Title: atp-5, ATP synthase subunit 5, mitochondrial in Neurospora crassa

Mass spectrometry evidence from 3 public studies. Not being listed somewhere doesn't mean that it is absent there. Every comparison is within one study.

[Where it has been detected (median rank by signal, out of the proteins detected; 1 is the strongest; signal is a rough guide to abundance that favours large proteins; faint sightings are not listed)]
cultured cells | no. 190 of 3200 (2 studies, 140 to 240)
conidia | no. 440 of 3600 (1 study)
mycelium | no. 620 of 3600 (1 study)